# PYK2 – Pyruvate kinase 2, Saccharomyces cerevisiae

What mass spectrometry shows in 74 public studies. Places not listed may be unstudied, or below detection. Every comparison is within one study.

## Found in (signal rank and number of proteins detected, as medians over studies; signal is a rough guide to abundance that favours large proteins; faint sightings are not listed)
  meiotic cells	#200 of 2600 (1 study)
  yeast bread (Triticum aestivum with Saccharomyces cerevisiae)	#480 of 1400 (1 study)
  cultured cells	#1100 of 3200 (69 studies, middle half 710 to 1400)
  colonies	#1700 of 2500 (1 study)

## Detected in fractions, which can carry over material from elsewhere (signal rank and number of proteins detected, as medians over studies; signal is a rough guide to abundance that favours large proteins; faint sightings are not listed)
  cultured cells, 3,000 g pellet	#87 of 3900 (1 study)
  cultured cells, 6,000 g pellet	#100 of 4000 (1 study)
  cultured cells, cytosol	#90 of 2600 (1 study)
  cultured cells, 24,000 g pellet	#180 of 3400 (1 study)
  cultured cells, 78,000 g pellet	#170 of 2800 (1 study)
  cultured cells, 12,000 g pellet	#300 of 3600 (1 study)

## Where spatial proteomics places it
  cytosol	yeast cells

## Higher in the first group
  wild-type Saccharomyces cerevisiae cells grown in SCD medium; tunicamycin (4 h) vs untreated, in rpn4 deletion cells: 2.6× (n=4)
  soluble fraction of Saccharomyces cerevisiae cultures; 37 °C for 30 min vs 25 °C: 2.2× (n=6)
  soluble fraction of Saccharomyces cerevisiae cultures; 37 °C for 30 min then recovery at 25 °C vs 25 °C: 2× (n=3)
  soluble fraction of Saccharomyces cerevisiae cultures; 46 °C for 30 min vs 25 °C: 1.8× (n=3)
  Saccharomyces cerevisiae cells in culture, treated with bortezomib; heat stress 37 °C for 30 min vs 25 °C, both with bortezomib: 1.8× (n=3)
  clarified lysate of Saccharomyces cerevisiae BY4742 cells from log-phase culture; desiccated and rehydrated soluble fraction vs total lysate: 1.7× (n=3)
  whole-cell homogenate of Saccharomyces cerevisiae (strain SSY122) cells grown in SCD medium; 8 mM DTT (2 h) vs untreated: 16× (n=3)
  whole-cell homogenate of Saccharomyces cerevisiae (strain SSY122) cells grown in SCD medium; 2 ug/ml tunicamycin (3 h) vs untreated: 29× (n=3)
  Saccharomyces cerevisiae cells; ethanol vs glucose as carbon source, wild type: 2.2× (n=4)
  haploid Saccharomyces cerevisiae cells grown in SCD medium; prior heat shock vs no heat shock, 1 h glucose starvation: 2.3× (n=4)
  haploid Saccharomyces cerevisiae cells grown in SCD medium; prior heat shock vs no heat shock, 20 h glucose starvation: 1.9× (n=4)
  haploid Saccharomyces cerevisiae cells grown in SCD medium; prior heat shock vs no heat shock, 1 h glucose starvation with antimycin A: 1.7× (n=4)

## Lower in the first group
  Saccharomyces cerevisiae cells; Hsf1 depletion with Msn2/Msn4 deletion vs wild type, at 42 °C for 60 min: quantified only in WT pellet 42C (n=3)
  Saccharomyces cerevisiae anchor-away strain cells; Hsf1 depletion with Msn2/Msn4 deletion vs control strain, at 37 °C for 30 min: 3× (n=3)
  Saccharomyces cerevisiae W303-derived yeast cells; atg13 pho81 double deletion vs wild type, both under phosphate starvation: 1.5× (n=3)

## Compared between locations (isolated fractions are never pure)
  Saccharomyces cerevisiae cells expressing Elo3 bait grown in SCD complete medium; Elo3-isolated ER membranes vs whole cell lysate: 1.6× lower (n=3)
  Saccharomyces cerevisiae cells expressing Rtn1 bait grown in SCD complete medium; Rtn1-isolated ER membranes vs whole cell lysate: 1.5× lower (n=3)